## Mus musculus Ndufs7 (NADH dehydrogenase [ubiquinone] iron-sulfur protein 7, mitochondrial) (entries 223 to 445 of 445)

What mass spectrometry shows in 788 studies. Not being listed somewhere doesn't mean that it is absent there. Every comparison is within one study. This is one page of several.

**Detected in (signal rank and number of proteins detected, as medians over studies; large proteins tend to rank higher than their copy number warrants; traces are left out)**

embryo | rank 2100 of 5400 (2 studies, 1300 to 2900)
intestinal crypts | rank 1800 of 4100 (1 study)
blood progenitor cells | rank 2600 of 8300 (1 study)
cortical thymic epithelial cells | rank 1600 of 2900 (1 study)
blood myeloid cells | rank 2200 of 6000 (1 study)
MEF cells | rank 2100 of 5100 (1 study)
BMA3.1A7 cells | rank 2200 of 5500 (1 study)
retinal progenitor cells | rank 2100 of 4700 (1 study)
lymph node T cells | rank 2500 of 7000 (1 study)
Th2 cells | rank 2600 of 7200 (2 studies, 2100 to 3100)
naive CD4+ T cells | rank 1700 of 3100 (1 study)
cortical neurons (Mus musculus with West Nile virus) | rank 2200 of 4800 (1 study)
2-cell embryo | rank 1500 of 2200 (1 study)
peritoneal exudate cells | rank 2100 of 4700 (1 study)
pancreatic cancer cells | rank 2600 of 7100 (1 study)
macrophages | rank 2300 of 5500 (2 studies, 1500 to 3200)
back skin | rank 1900 of 3600 (1 study)
4-cell embryo | rank 1900 of 3600 (2 studies, 1400 to 2400)
tendon | rank 1900 of 3600 (1 study)
femur | rank 2500 of 6200 (1 study)
B16 cells | rank 2400 of 5600 (1 study)
bEnd.3 cells | rank 2400 of 5300 (2 studies, 2300 to 2400)
8-cell embryo | rank 2000 of 3900 (2 studies, 1600 to 2500)
pre-B cells | rank 1800 of 3000 (2 studies)
bone marrow monocytes | rank 2100 of 4100 (1 study)
embryonic stem cells | rank 2400 of 5100 (22 studies, middle half 2000 to 2700)
cortico-hippocampal neurons | rank 2000 of 3800 (1 study)
induced regulatory T cells | rank 2000 of 3800 (1 study)
CGR8 cells | rank 2600 of 6000 (1 study)
small cell lung cancer cells | rank 2500 of 5700 (1 study)
neocortex | rank 2400 of 5100 (1 study)
posterior presomitic mesoderm | rank 2900 of 7400 (1 study)
T-cell blasts | rank 2200 of 4100 (1 study)
preosteoclasts | rank 2500 of 5600 (1 study)
reprogrammed hepatocytes | rank 2100 of 3800 (1 study)
pancreatic cancer organoids | rank 2500 of 5100 (1 study)
forepaw | rank 2000 of 3500 (1 study)
lung neutrophils | rank 2100 of 3800 (1 study)
LLC cells | rank 2600 of 5500 (1 study)
Ba/F3 cells | rank 2500 of 5300 (2 studies, 2300 to 2800)
cytotoxic T cells | rank 2800 of 6600 (5 studies, 2700 to 3400)
oocytes and preimplantation embryos | rank 1800 of 2600 (1 study)
morula | rank 2300 of 4300 (2 studies, 1900 to 2700)
somites | rank 3100 of 7500 (1 study)
muscle satellite cells | rank 1800 of 2700 (1 study)
kidney medullary cells | rank 2300 of 4200 (1 study)
anterior presomitic mesoderm | rank 3100 of 7500 (1 study)
RAW264.7 cells (Mus musculus with Streptococcus suis) | rank 1900 of 2800 (1 study)
Th17 cells | rank 2400 of 4600 (2 studies, 1600 to 3300)
preCFU-E bone marrow progenitors | rank 2400 of 4400 (1 study)
pluripotent stem cells | rank 3100 of 7000 (1 study)
AML cells | rank 2800 of 5600 (1 study)
mIMCD-3 cells | rank 2800 of 5100 (2 studies, 2400 to 3200)
bone marrow pro/pre-B cells | rank 2600 of 4200 (1 study)
NCU10K cells | rank 2400 of 3600 (1 study)
iKras PDAC cells | rank 2900 of 5100 (1 study)
pericytes | rank 2900 of 5000 (1 study)
activated CD4+ T cells | rank 2700 of 4400 (1 study)
MH22a cells | rank 3200 of 6300 (1 study)
blastocyst | rank 2700 of 4400 (3 studies, 2400 to 3100)
mast cells | rank 3300 of 6600 (1 study)
preMegE bone marrow progenitors | rank 2700 of 4200 (1 study)
embryo head | rank 3600 of 7400 (1 study)
CLU177 cells | rank 2800 of 4100 (1 study)
lung fibroblasts | rank 3700 of 7100 (1 study)
NIH-3T3 cells | rank 3700 of 6800 (3 studies, 3300 to 4700)
gastruloids | rank 3200 of 5000 (1 study)
activated splenocytes | rank 3500 of 5000 (1 study)
ML-1 cells | rank 4400 of 7000 (1 study)
mammary xenograft tumor (Homo sapiens with Mus musculus) | rank 5300 of 8100 (1 study)

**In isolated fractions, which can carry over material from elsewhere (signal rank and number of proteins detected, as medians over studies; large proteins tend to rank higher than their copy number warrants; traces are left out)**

heart, membranes | rank 120 of 3800 (2 studies, 86 to 160)
heart, decellularized extracellular matrix | rank 140 of 2600 (1 study)
striatum, synaptosomes | rank 260 of 7800 (1 study)
skeletal muscle, insoluble fraction | rank 140 of 1800 (1 study)
heart left ventricle, soluble fraction | rank 210 of 3800 (1 study)
kidney tubular epithelial cells, mitochondria | rank 130 of 1400 (1 study)
skeletal muscle, soluble fraction | rank 200 of 3100 (1 study)
heart, integral membranes | rank 120 of 1100 (1 study)
brown adipocytes, mitochondria | rank 220 of 3200 (1 study)
heart, mitochondria | rank 120 of 890 (15 studies, middle half 100 to 130)
striatum, synaptic mitochondria | rank 130 of 1000 (1 study)
skeletal muscle, mitochondria | rank 120 of 800 (2 studies)
brain, mitochondria | rank 210 of 2400 (3 studies, 170 to 350)
brown adipose tissue, mitochondria | rank 170 of 1100 (6 studies, 130 to 310)
kidney, mitochondria | rank 200 of 1600 (1 study)
hippocampus, P2 membrane fraction | rank 280 of 2900 (1 study)
skeletal muscle, integral membranes | rank 180 of 1100 (1 study)
brain microvessels, microvascular fragments | rank 530 of 9100 (1 study)
brain and spinal cord, myelin | rank 370 of 4400 (1 study)
neocortex, polysomes | rank 250 of 2000 (1 study)
inferior colliculus, synaptosome-enriched P2 fraction | rank 390 of 4700 (1 study)
hippocampus, synaptosomes | rank 410 of 4800 (5 studies, 170 to 800)
cerebral cortex, synaptosomes | rank 470 of 4800 (3 studies, 41 to 680)
prefrontal cortex, synaptic membranes | rank 380 of 3100 (1 study)
striatum, synaptic membranes | rank 380 of 2700 (2 studies, 300 to 460)
cortical neuron soma, soma | rank 570 of 5800 (1 study)
neocortex, 80S ribosomes | rank 370 of 2200 (1 study)
C2C12 cells, nucleus | rank 630 of 5800 (1 study)
bone marrow, membranes | rank 770 of 8500 (1 study)
cerebral cortex, synaptic membranes | rank 290 of 1100 (1 study)
synaptosomes | rank 410 of 2300 (2 studies, 320 to 500)
hippocampus, synaptic membranes | rank 460 of 2900 (1 study)
spleen, integral membranes | rank 410 of 2200 (1 study)
kidney, integral membranes | rank 370 of 1700 (1 study)
kidney, extracted fraction | rank 430 of 2300 (1 study)
cerebral cortex, synaptoneurosomes | rank 670 of 5500 (2 studies, 320 to 1000)
retina photoreceptor segments, photoreceptor segments | rank 500 of 3000 (1 study)
liver, mitochondria | rank 370 of 1600 (7 studies, 200 to 700)
liver, membranes | rank 560 of 3500 (1 study)
skeletal muscle, myofibrillar fraction | rank 320 of 1100 (1 study)
cerebellum, synaptic membranes | rank 540 of 3000 (1 study)
cortical neuron neurites, neurites | rank 680 of 4500 (1 study)
brain, myelin | rank 420 of 1600 (1 study)
frontal cortex, synaptosomes | rank 580 of 3000 (1 study)
stem cells, chromatin | rank 730 of 4300 (1 study)
liver, cytoplasm | rank 940 of 6600 (1 study)
gastrocnemius muscle, soluble fraction | rank 770 of 4300 (1 study)
mesothelial cells, membranes | rank 940 of 6000 (1 study)
hippocampus, autophagic vesicles | rank 540 of 1800 (1 study)
intestinal organoids, mitochondria | rank 660 of 2700 (1 study)
brain, synaptic vesicles | rank 710 of 3100 (1 study)
retina, membranes | rank 940 of 4200 (1 study)
brain, membranes | rank 910 of 3900 (3 studies, 220 to 1100)
GT1-7 cells, light organelle pellet | rank 890 of 3500 (1 study)
spinal cord, insoluble fraction | rank 960 of 3800 (1 study)
GT1-7 cells, mitochondria | rank 950 of 3400 (1 study)
small intestinal epithelial cells, membranes | rank 1300 of 6400 (1 study)
brain, synaptoneurosomes | rank 1200 of 4300 (1 study)
C2C12 cells, cytoplasm | rank 1700 of 6900 (1 study)
cerebral cortex, cytosol | rank 2000 of 8200 (1 study)
embryonic stem cells, nucleus | rank 2000 of 6700 (1 study)

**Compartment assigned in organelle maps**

mitochondrion | cortical neurons, primary neurons, kidney, liver, tibialis anterior muscle, E14TG2a cells, RAW264.7 cells

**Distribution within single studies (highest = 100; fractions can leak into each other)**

liver mitochondria 100, heart mitochondria 79, kidney mitochondria 48, brown adipose tissue mitochondria 22
right ventricle 100, left ventricle 68, left atrium 47, right atrium 32
heart 100, kidney 57, cerebellum 53, skeletal muscle 49, down to lung 34
kidney 100, brain 84, liver 53
kidney 100, lung 13, thymus 4, spleen 3
kidney 100, brain 68, liver 54
heart 100, skeletal muscle 32, brain 27, stomach 22, down to small intestine 2
dorsal spinal cord 100, dorsal root ganglion 51, paw skin 19, sciatic nerve 13
fractions of 4T1 cells: motile vesicles 100, blebbisomes 71, 2800 g pellet 69, large extracellular vesicles 12, down to small extracellular vesicles 1

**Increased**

4 weeks vs 1 week of age, in brain of C57BL/6J mice: 2.5× (n=9)
Zbed6 knockout vs wild type, in C2C12 mouse myoblast cells: 2×
CYLD-deficient vs wild-type, day 3 of reprogramming, in mouse embryonic fibroblasts and early iPSC colonies during reprogramming with Yamanaka factors: 1.9× (n=3)
CYLD-deficient vs wild-type, day 4 of reprogramming, in mouse embryonic fibroblasts and early iPSC colonies during reprogramming with Yamanaka factors: 1.9× (n=3)
Lonp1 siRNA knockdown (48 h) vs non-targeting siRNA, in immortalized mouse embryonic fibroblasts: quantified only in LONP1 KD (n=3)
Clpp knockout plus Lonp1 knockdown vs control, in immortalized mouse embryonic fibroblasts: quantified only in CLPP KO + LONP1 KD (n=3)
Lonp1 siRNA knockdown vs non-targeting siRNA, both in Clpp knockout cells, in immortalized mouse embryonic fibroblasts: quantified only in CLPP KO + LONP1 KD (n=3)
Mycobacterium tuberculosis infection (MOI 5, 24 h) vs uninfected, in J774.2 mouse macrophage cells: 1.5× (n=3)
4 weeks vs 1 week of age, in kidney of C57BL/6J mice: 3.2× (n=10)
postnatal day 1 vs embryonic day 15.5, wild type, in whole lenses of postnatal day 1 C57BL/6J mice vs whole lenses of embryonic day 15.5 C57BL/6J mice: 1.4× (n=3)
cycloheximide vs control, in mouse NIH/3T3 fibroblasts: 1.5× (n=4)
cold (5 °C) vs thermoneutral (30 °C), 3 weeks, in subcutaneous white adipose tissue of male C57BL/6J mice: 4.9× (n=5)
exercise training vs sedentary, in triceps muscle of mice: 1.7× (n=5)

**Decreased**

germline Ucp1 knockout vs wild type, in brown adipose tissue of adult mice: 1.8× (n=8)
CD3/CD28 stimulation for 48 h vs not stimulated, Foxk1 knockout, in CD8+ T cells from wild-type mice: 1.6× (n=4)
insulin glargine vs vehicle, in Atm knockout, in cerebellum of adult mice: 2.1× (n=3)
Citrobacter rodentium infection (14 days) vs uninfected, in epithelial Dhps-deleted mice, in isolated colonic epithelial cells of mice: 1.7× (n=3)
epithelial Dhps deletion vs floxed control, both infected with Citrobacter rodentium, in isolated colonic epithelial cells of mice: 1.6× (n=3)
wild-type C. rodentium-attached cells (6 dpi) vs uninfected, in EpCAM+ colonic epithelial cells sorted from distal colon of C57BL/6 mice: 1.6× (n=3)
CRM12 C. rodentium-attached cells (6 dpi) vs uninfected, in EpCAM+ colonic epithelial cells sorted from distal colon of C57BL/6 mice: 1.4× (n=3)
Usp30 knockout vs wild type, IL-2 maintained, in in vitro activated cytotoxic T lymphocytes from mouse, maintained in IL-2: 5.7× (n=4)
Usp30 knockout vs wild type, both restimulated with anti-CD3 for 4.5 h, in in vitro activated cytotoxic T lymphocytes from mouse, maintained in IL-2: 3.9× (n=4)
Usp30 knockout vs wild type, both restimulated with anti-CD3 for 4.5 h plus cycloheximide, in in vitro activated cytotoxic T lymphocytes from mouse, maintained in IL-2: 6.1× (n=4)
cycloheximide vs none, during 4.5 h anti-CD3 restimulation, Usp30 knockout, in in vitro activated cytotoxic T lymphocytes from mouse, maintained in IL-2: 1.7× (n=4)
day 3 vs day 0 of reprogramming, wild-type, in mouse embryonic fibroblasts and early iPSC colonies during reprogramming with Yamanaka factors: 1.8× (n=3)
Ssbp1 knockout vs control, in ultrapure mitochondria isolated from hearts of 11-week-old mice: 3.6× (n=5)
Ssbp1 knockout vs control, in ultrapure mitochondria isolated from hearts of 17-week-old mice: 5.8× (n=5)
heterozygous Chchd10 mutant knock-in vs wild type, in heart tissue of mice: 2.6× (n=4)
Polrmt knockout vs control, in Percoll-purified mitochondria from hearts of mice: 3.3× (n=9)
Tfam knockout vs control, in Percoll-purified mitochondria from hearts of mice: 5.7× (n=2)
Mterf4 knockout vs control, in Percoll-purified mitochondria from hearts of mice: 7× (n=4)
Lrpprc knockout vs control, in Percoll-purified mitochondria from hearts of mice: 1.8× (n=3); this study has 2 more such comparisons
Slirp knockout vs wild type, in Percoll-purified heart mitochondria of 12-week-old C57BL/6N mice: 1.6× (n=5)
Barth syndrome model vs wild type, both given solvent, in heart tissue of mice: 2.8× (n=3)
Taz knockout vs wild type, both on regular chow, in heart of mice fed regular chow or nicotinamide riboside chow: 2.1× (n=6)
Rbm20 P635L knock-in vs wild type, in NP-40 soluble fraction of left ventricles of 14-17 week old mice: 1.4× (n=6)
Rbm20 R636Q knock-in vs wild type, in NP-40 soluble fraction of left ventricles of 14-17 week old mice: 1.6× (n=6)
cardiomyocyte Rhot1/2 knockout vs control, at 4 weeks of age, in left ventricular heart tissue of mice with cardiomyocyte-selective Rhot1/2 deletion or controls: 1.4× (n=6)
LPS (24 h) vs untreated, in wild type cells, in immortalized adult-derived mouse microglial (IMG) cells: 1.7× (n=3)
Pam3CSK4 priming then transfected Kdo2-lipid A vs untreated, in immortalized bone-marrow-derived macrophages from mice: 3× (n=3)
Pam3CSK4 priming then transfected lipid IVa vs untreated, in immortalized bone-marrow-derived macrophages from mice: 2.5× (n=3)
LPS (24 h) vs untreated, in immortalized mouse macrophages (wild type): 1.8× (n=3)
wild-type Citrobacter rodentium infection vs uninfected, in intestinal epithelial cells isolated from the colon of mice: 1.4× (n=2)
unilateral ureteral obstruction vs sham operation, in kidney of adult mice: 5.5× (n=5)
DEN-induced tumor vs nontumor tissue of DEN-treated mice, in mitochondria isolated from liver of adult C3H/HeJ mice: 2.1× (n=9)
IMT vs vehicle, both on a chow diet, in liver tissue of adult male C57BL/6N mice on a chow diet: 1.8× (n=3)
IMT vs vehicle, both on a high-fat diet, in liver tissue of adult male C57BL/6N mice on a high-fat diet: 2.2× (n=3)
IMT vs vehicle, both on a chow diet, in ultrapure mitochondria isolated from liver of adult male C57BL/6N mice on a chow diet: 1.7× (n=3)
IMT vs vehicle, both on a high-fat diet, in ultrapure mitochondria isolated from liver of adult male C57BL/6N mice on a high-fat diet: 2.3× (n=3)
hepatocyte-specific Atg7 knockout vs control, in cytoplasmic fraction of livers from 3-month-old C57BL/6 mice: 1.6×
Neisseria OMVs (50 µg/mL, 24 h) vs PBS, in mouse macrophages in culture: 2× (n=3)
IgE and IL-4 vs untreated, in cultured primary mouse mast cells: 1.7× (n=4)
IL-4 and IL-33 vs untreated, in cultured primary mouse mast cells: 1.9× (n=4)
Pkp2 conditional knockout vs control, in right ventricle of mice: 2× (n=5)
CAG-TFAM overexpression vs control, in skeletal muscle of C57BL/6N mice: 3.5× (n=4)
high-fat diet vs control diet, in visceral white adipose tissue of adult male C57BL/6 mice: 1.6× (n=6)

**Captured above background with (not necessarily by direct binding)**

astrocyte TurboID endfoot pull-down vs tdTomato control pull-down, both PBS-injected, in streptavidin pull-downs of biotinylated proteins from isolated cortical blood vessels of adult mice with astrocyte-specific AAV expression: 2.3× (n=3)
Advillin-Cre TurboID vs Cre-negative control, both given biotin water, in streptavidin pull-downs from L3-L5 dorsal root ganglia of adult mice fed biotin water: quantified only in TurboID neurons (n=8)
photocatalyst CAT-S labeling vs no-catalyst control, in streptavidin pull-downs of mitochondrial proximity-labeled proteins from dissociated kidney cells of healthy C57BL/6 mice: 2.3× (n=3)
BMAL1 pull-down vs IgG control, with benzonase, in benzonase-treated chromatin immunoprecipitates from formaldehyde-crosslinked liver of C57BL/6N mice: 2.9× (n=4)
SSBP1 antibody vs PABPC1 antibody, in antibody-guided proximity-labeling pull-downs from mouse RAW264.7 macrophage cells: 2.7× (n=3)

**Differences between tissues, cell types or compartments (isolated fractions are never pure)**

MoVes vs small EVs, in extracellular vesicles from mouse 4T1 breast cancer cells: 180× higher (n=3)
MoVes vs large EVs, in extracellular vesicles from mouse 4T1 breast cancer cells: 6.9× higher (n=3)
isolated brain endothelial cells vs full brain tissue, in Mus musculus: 1.7× lower (n=4)
cerebellum vs frontal cortex, in Mus musculus: 1.7× higher (n=8)
dorsal spinal cord vs dorsal root ganglia, in Mus musculus: 2× higher (n=6)
heart vs brown adipose tissue, in Mus musculus mitochondria: 3.9× higher (n=5)
heart vs skeletal muscle, in Mus musculus: 2× higher (n=4)
kidney vs brain, in Mus musculus: 1.5× higher (n=2)
kidney vs liver, ZT4, in Mus musculus nuclear extract: 1.5× higher (n=3)
kidney vs liver, ZT7, in Mus musculus nuclear extract: 2.4× higher (n=3)
liver vs brain, in Mus musculus: 1.6× lower (n=2)
lung vs kidney, in Mus musculus: 7.6× lower (n=3)
lung vs liver, ZT7, in Mus musculus nuclear extract: 1.6× higher (n=3)
outer nuclear layer vs photoreceptor segments, in control mice, in Mus musculus: 11× lower (n=6)
right atrium vs right ventricle, in heart tissue of mice: 2.8× lower (n=3)
type IIx vs type IIb fibers, in myosin-heavy-chain-immunolabeled, laser-microdissected skeletal muscle fibers from soleus and tibialis anterior of wild-type mice: 1.6× higher (n=13)
TIS vs parental cell lysate, in Mus musculus T-cell blasts: 7.2× lower (n=3)
exosomes vs parental cell lysate, in Mus musculus T-cell blasts: 63× lower (n=3)

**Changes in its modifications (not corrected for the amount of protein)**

S39 phosphorylation (Q9DC70): chronic insulin vs untreated, both insulin-stimulated, in mouse 3T3-L1 adipocytes differentiated in culture: 1.8× lower (n=4)
S39 phosphorylation (Q9DC70): TNF vs untreated, both insulin-stimulated, in mouse 3T3-L1 adipocytes differentiated in culture: 2.1× lower (n=4)
S39 phosphorylation (Q9DC70): TNF vs untreated, both unstimulated, in mouse 3T3-L1 adipocytes differentiated in culture: 4× lower (n=4)